# KCNS2, Delayed-rectifier potassium channel regulatory subunit KCNS2, Homo sapiens

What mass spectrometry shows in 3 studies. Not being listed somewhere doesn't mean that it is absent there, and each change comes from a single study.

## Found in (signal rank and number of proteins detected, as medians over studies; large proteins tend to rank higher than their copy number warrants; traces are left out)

- tumor interstitial fluid | rank 500 of 2200 (1 study)

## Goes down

- human induced pluripotent stem cells 201B7 vs human dermal fibroblasts HDF1388 in culture; iPSC 201B7 vs parental dermal fibroblasts: quantified only in Fibroblasts (n=3)

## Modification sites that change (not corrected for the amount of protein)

- S475 phosphorylation (Q9ULS6): human cardiac myocytes (HCM) in culture; 10% serum (10 min) vs untreated: 2.7× higher (n=4)